== Elongation factor Ts (tsf) in Francisella tularensis [A0Q4H2] ==

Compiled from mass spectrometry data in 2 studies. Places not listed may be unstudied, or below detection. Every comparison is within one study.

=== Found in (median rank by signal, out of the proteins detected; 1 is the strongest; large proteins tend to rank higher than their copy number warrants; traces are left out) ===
- cultured cells — rank 23 of 1300 (1 study)

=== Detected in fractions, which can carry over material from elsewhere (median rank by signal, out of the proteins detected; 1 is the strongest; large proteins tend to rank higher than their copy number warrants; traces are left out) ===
- cultured cells, membranes — rank 220 of 1100 (1 study)

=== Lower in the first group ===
- lpxD1 null mutant vs wild type, both at 18 °C — membrane-enriched fraction of Francisella tularensis subsp. novicida U112 cultures — 1.7x (n=3)
- lpxD1 null mutant vs wild type, both at 25 °C — membrane-enriched fraction of Francisella tularensis subsp. novicida U112 cultures — 2.1x (n=3)